**IGHV2-70D, Immunoglobulin heavy variable 2-70D in Homo sapiens**

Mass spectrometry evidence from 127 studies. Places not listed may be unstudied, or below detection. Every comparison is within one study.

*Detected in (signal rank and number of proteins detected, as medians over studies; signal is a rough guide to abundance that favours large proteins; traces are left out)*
- drain fluid  rank 88 of 1500 (1 study)
- surgical drain fluid  rank 150 of 1700 (1 study)
- follicular fluid  rank 120 of 980 (1 study)
- bronchoalveolar lavage fluid  rank 160 of 1400 (2 studies, 150 to 160)
- meninges  rank 250 of 3100 (1 study)
- feces  rank 120 of 610 (1 study)
- seroma fluid  rank 91 of 210 (1 study)
- blood plasma  rank 130 of 370 (38 studies, middle half 110 to 190)
- blood serum  rank 140 of 340 (21 studies, middle half 100 to 150)
- synovial fluid  rank 160 of 400 (2 studies, 130 to 200)
- cerebrospinal fluid  rank 330 of 1000 (9 studies, middle half 220 to 450)
- saliva  rank 290 of 770 (3 studies, 210 to 400)
- tear fluid  rank 650 of 3100 (4 studies, 470 to 1600)
- skull  rank 760 of 4200 (2 studies, 88 to 1400)
- aqueous humor  rank 420 of 940 (4 studies, 320 to 450)
- amniotic fluid  rank 580 of 1700 (2 studies, 120 to 1000)
- vitreous humor  rank 330 of 550 (2 studies, 300 to 370)
- urine  rank 760 of 2300 (4 studies, 640 to 1800)
- trigeminal ganglion  rank 890 of 2300 (1 study)
- skull bone marrow  rank 1400 of 4300 (1 study)
- olfactory mucosa  rank 1300 of 3300 (1 study)
- ovarian tumor  rank 2200 of 8900 (1 study)
- sonicate fluid  rank 1300 of 2700 (1 study)
- uterine fluid  rank 1200 of 2400 (1 study)
- pelvis  rank 1900 of 5400 (1 study)
- skin  rank 1800 of 4700 (2 studies, 1000 to 2600)
- colorectal tumor  rank 2600 of 10000 (1 study)
- head and neck squamous cell carcinoma tumor  rank 2600 of 9200 (1 study)
- thoracic aorta  rank 2300 of 6800 (1 study)
- vertebra  rank 2100 of 5700 (1 study)
- myocardium  rank 1700 of 2800 (1 study)
- thrombus  rank 1600 of 2300 (1 study)
- kidney  rank 2300 of 4500 (1 study)
- melanoma  rank 2400 of 4800 (1 study)
- vertebra bone marrow  rank 2600 of 5400 (1 study)
- carotid atherosclerotic plaque  rank 2500 of 4400 (1 study)
- colon goblet cells  rank 3200 of 6800 (1 study)
- liver  rank 2800 of 5000 (2 studies, 2500 to 3100)
- oral squamous cell carcinoma  rank 2700 of 4600 (1 study)
- left ventricle  rank 3200 of 5800 (2 studies, 2400 to 3900)
- lung  rank 4300 of 9800 (2 studies, 2500 to 6000)
- pancreatic tumor  rank 4100 of 7600 (1 study)
- pelvis bone marrow  rank 3800 of 5500 (1 study)
- synovial membrane  rank 4500 of 7000 (1 study)

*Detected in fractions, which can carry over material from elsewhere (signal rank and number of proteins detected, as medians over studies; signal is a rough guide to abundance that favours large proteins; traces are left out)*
- blood plasma, depleted of abundant proteins  rank 240 of 2200 (3 studies, 120 to 620)
- blood plasma, extracellular vesicles  rank 170 of 930 (3 studies, 97 to 310)
- blood serum, extracellular vesicles (Homo sapiens with Mycobacterium tuberculosis)  rank 110 of 390 (1 study)
- urine, extracellular vesicles  rank 430 of 2800 (2 studies, 430 to 440)

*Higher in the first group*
- tissue-engineered human veins; reconditioning with whole blood vs decellularized: 9.9× (n=15)

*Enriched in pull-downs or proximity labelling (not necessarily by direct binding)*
- Strep-Tactin pull-downs from pooled human blood plasma; streptolysin O pull-down vs GFP alone, undiluted plasma: 7.2× (n=3, technical repeats)
- Strep-Tactin pull-downs from pooled human blood plasma; C5a peptidase pull-down vs GFP alone, undiluted plasma: 8.5× (n=3, technical repeats)
- Strep-Tactin pull-downs from pooled human blood plasma; streptolysin O pull-down vs GFP alone, plasma diluted to 50%: 10× (n=3, technical repeats)
- Strep-Tactin pull-downs from pooled human blood plasma; C5a peptidase pull-down vs GFP alone, plasma diluted to 50%: 12× (n=3, technical repeats)

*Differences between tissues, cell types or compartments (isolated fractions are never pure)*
- Homo sapiens; skull vs vertebra: 2.2× higher (n=15)